# ihfA, Integration host factor subunit alpha, Proteus mirabilis

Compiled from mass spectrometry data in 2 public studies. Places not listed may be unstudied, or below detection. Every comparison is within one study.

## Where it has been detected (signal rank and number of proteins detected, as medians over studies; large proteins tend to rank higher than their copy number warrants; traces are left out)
- biofilm (Proteus mirabilis with Escherichia coli): rank 110 of 5300 (1 study)
- biofilm (Proteus mirabilis with Enterococcus faecalis): rank 120 of 5000 (1 study)
- biofilm (Proteus mirabilis with Escherichia coli with Enterococcus faecalis): rank 160 of 5700 (1 study)
- cultured cells: rank 250 of 1700 (1 study)